## Protein composition of mouse tibial bone marrow from control-diet, vehicle-treated mice (1 to 298 of 8962)

Male C57BL/6 mice fed a standard diet and given vehicle injections for six weeks served as controls in a study of kidney-disease bone loss. Bone marrow was spun out of the tibia and analysed as a whole tissue. It contains developing blood cells of all lineages, along with red cells, plasma and marrow fat.

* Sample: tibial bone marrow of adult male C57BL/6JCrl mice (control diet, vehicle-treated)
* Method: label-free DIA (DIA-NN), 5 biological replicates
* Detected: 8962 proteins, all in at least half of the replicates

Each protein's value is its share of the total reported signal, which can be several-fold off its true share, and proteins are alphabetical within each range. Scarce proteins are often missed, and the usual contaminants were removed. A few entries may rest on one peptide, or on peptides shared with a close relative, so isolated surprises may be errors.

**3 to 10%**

* H2ax
* H3f4
* H4c1
* Hbb-bs
* Hist1h2af

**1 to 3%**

* Actb
* Actbl2
* Alb
* Chil3
* H1-2
* H2bc14
* H3c1/H3c2
* Hba
* Hba-a1

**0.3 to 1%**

* Ca2
* Eef1a1
* Ftl1
* H1-4
* H1-5
* Ngp
* Pfn1
* Prg2
* Rps27a
* S100a8
* S100a9
* Ywhae

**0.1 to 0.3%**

* Actn4
* Aldoa
* Aldob
* Anxa1
* Apoa1
* Arhgdib
* Atp5f1a
* Atp5f1b
* Ca1
* Calr
* Camp
* Cfl1
* Coro1a
* Eef2
* Elane
* Eno1
* Epx
* Fabp4
* Fth1
* Gapdh
* Gapdhrt
* H1-1
* H2az1/H2az2
* Hmgb1
* Hmgb2
* Hnrnpa2b1
* Hnrnpa3
* Hnrnpk
* Hnrnpu
* Hsp90ab1
* Hsp90b1
* Hspa5
* Hspa8
* Lcn2
* Lcp1
* Ldha
* Lgals1
* Ltf
* Lyz2
* Mogs
* Mpo
* Myh9
* Myl1
* Myl11
* Myl6
* Mylpf
* Pgm1
* Pkm
* Ppia
* Prdx1
* Prdx2
* Prdx5
* Psap
* Rac2
* Rpl12
* Rplp1
* Rplp2
* Rps16
* Rps18
* Rps25
* Rps6
* Rps9
* S100a11
* Serpina1d
* Serpina1e
* Slc25a4
* Sod1
* Tkt
* Tln1
* Tnnc2
* Tpm2
* Tuba1c
* Tuba4a
* Tuba8
* Tubb1
* Tubb3
* Tubb5
* Tubb6
* Txn
* Ywhaq
* Ywhaz

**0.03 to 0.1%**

* Aco2
* Actr2
* Actr3
* Ahnak
* Ahsp
* Akr1b1
* Aldh2
* Anp32a
* Anp32b
* Anxa5
* Aqp1
* Arhgdia
* Arid1a
* Arpc2
* Arpc3
* Arpc4
* Arpc5
* Atp2a1
* Atp2a2
* Baz1b
* Blvrb
* Ca3
* Calm1/Calm2/Calm3
* Cap1
* Capza1
* Capzb
* Ccndbp1
* Cd177
* Cd47
* Clic1
* Cotl1
* Cox4i1
* Cs
* Ctsb
* Ctsd
* Ctsg
* Cycs
* Ddx39b
* Ddx5
* Dstn
* Ear6
* Eef1b
* Eef1g
* Eif4a1
* Eif5a
* Eno3
* Fau
* Fermt3
* Flna
* Gdi2
* Gnai2
* Gnas
* Got2
* Gpi
* Gpx1
* Gsr
* Gstm1
* Gstm5
* H2ac21
* Hnrnpa1
* Hnrnpd
* Hnrnpf
* Hp
* Hsp90aa1
* Hspa9
* Hspd1
* Hspe1
* Idh1
* Larp1
* Lmnb1
* Lta4h
* Macroh2a1
* Mb
* Mdh1
* Mdh2
* Mmp9
* Mrc1
* Msn
* Mtco2
* Myh1
* Myl6b
* Ncl
* Nme1
* Nme1nme2
* Npm1
* P4hb
* Park7
* Pcbp1
* Pcna
* Pdia3
* Pf4
* Pgam1
* Pgd
* Pgk1
* Plec
* Pnp
* Ppbp
* Prdx4
* Prtn3
* Ptbp1
* Pygm
* Pzp
* Rab10
* Rab15
* Rack1
* Ran
* Rap1b
* Rhoa
* Rpl10
* Rpl10a
* Rpl11
* Rpl13
* Rpl13a
* Rpl14
* Rpl15
* Rpl17
* Rpl18
* Rpl18a
* Rpl19
* Rpl21
* Rpl22
* Rpl23
* Rpl23a
* Rpl24
* Rpl26
* Rpl27
* Rpl27a
* Rpl28
* Rpl29
* Rpl3
* Rpl31
* Rpl32
* Rpl34
* Rpl35a
* Rpl36
* Rpl4
* Rpl6
* Rpl7
* Rpl7a
* Rpl8
* Rpl9
* Rplp0
* Rps10
* Rps11
* Rps13
* Rps14
* Rps15
* Rps15a
* Rps19
* Rps2
* Rps20
* Rps23
* Rps26
* Rps28
* Rps3
* Rps3a
* Rps4x
* Rps7
* Rps8
* Rpsa
* S100a6
* Serpina1a
* Serpina3k
* Serpinb1a
* Sfpq
* Sh3bgrl3
* Slc25a3
* Slc25a5
* Slc4a1
* Snrpg
* Srsf2
* Stmn1
* Sumo2
* Tagln2
* Taldo1
* Tf
* Tmsb4x
* Tpi1
* Tpm1
* Tpm3
* Ttn
* Ttr
* Tubb4a
* Tubb4b
* Ube2n
* Urod
* Vcl
* Vcp
* Vdac1
* Vim
* Wdr1

Abundant histones and haemoglobin chains reflect the nucleated haematopoietic cells and red cells in marrow. Many granulocyte proteins rank high, including neutrophilic granule protein, S100-A8/A9, Chil3, lactotransferrin, lipocalin-2, myeloperoxidase and neutrophil elastase, as does the eosinophil bone marrow proteoglycan (Prg2). This matches the granulocyte-rich character of mouse marrow. Skeletal-muscle proteins (alpha-actin, creatine kinase M, myosin-4, parvalbumin) also rank high, above most marrow markers, indicating carry-over of muscle tissue. Values are each protein's share of the total signal, not absolute amounts.